== ASA1 Anthranilate synthase alpha subunit 1, chloroplastic in Arabidopsis thaliana [P32068] ==

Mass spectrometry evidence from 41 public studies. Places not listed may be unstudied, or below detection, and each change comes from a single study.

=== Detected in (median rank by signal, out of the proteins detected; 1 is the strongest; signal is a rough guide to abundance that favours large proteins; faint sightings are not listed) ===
leaf epidermis (Arabidopsis thaliana with Fusarium graminearum): no. 590 of 3600 (1 study)
leaf epidermis: no. 700 of 3700 (1 study)
root: no. 1300 of 6600 (5 studies, 670 to 1900)
cultured cells: no. 1500 of 5100 (2 studies, 1000 to 1900)
shoot: no. 1500 of 4400 (5 studies, 660 to 2000)
cell suspension culture: no. 1800 of 4800 (1 study)
leaf: no. 1500 of 3200 (5 studies, 1200 to 2300)
rosette: no. 1800 of 3800 (3 studies, 1400 to 3400)
whole plant: no. 2000 of 4600 (5 studies, 750 to 2500)
seedling: no. 2100 of 4100 (14 studies, middle half 1400 to 2200)
seed: no. 5400 of 7800 (1 study)

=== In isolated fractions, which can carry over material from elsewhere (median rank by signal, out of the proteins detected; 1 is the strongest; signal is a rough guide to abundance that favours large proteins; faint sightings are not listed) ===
cell suspension culture, soluble fraction: no. 1700 of 6000 (1 study)

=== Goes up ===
jasmonic acid vs control medium, in chromatin-enriched fraction of 5-day-old etiolated Arabidopsis thaliana al6 mutant seedling shoots: quantified only in al6 JA (n=3)
imbibed (48 h) vs after-ripened seeds, monosomal fraction, in seeds of Arabidopsis thaliana accession Col-0: 5.3-fold (n=3)
gun1-101 clpc1 double mutant (20 days) vs wild type (11 days), in seedlings of Arabidopsis thaliana Col-0: 1.8-fold (n=3)
24 h white light vs 0 h (etiolated), in whole seedlings of Arabidopsis thaliana Col-0 grown 3 days in the dark: 1.7-fold (n=3)
72 h white light vs 0 h (etiolated), in whole seedlings of Arabidopsis thaliana Col-0 grown 3 days in the dark: 3.8-fold (n=3)
96 h white light vs 0 h (etiolated), in whole seedlings of Arabidopsis thaliana Col-0 grown 3 days in the dark: 4.1-fold (n=3)
bpg2 mutant with heterozygous uS10c deletion vs wild type, in 3-day-old Arabidopsis thaliana seedlings: 1.8-fold (n=3)
snap33-1 mutant vs wild type, in 12-day-old Arabidopsis thaliana seedlings: 1.8-fold (n=3)
nitrogen starvation vs control with nitrogen, in atg5 knockout, in Arabidopsis thaliana plants: 1.5-fold (n=4)
nitrogen starvation vs control with nitrogen, in atg7 knockout, in Arabidopsis thaliana plants: 1.6-fold (n=4)

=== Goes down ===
10 mM KNO3 vs 1 mM KNO3, in nlp7 mutant, in roots of 11-day-old Arabidopsis thaliana seedlings: 2.7-fold (n=4)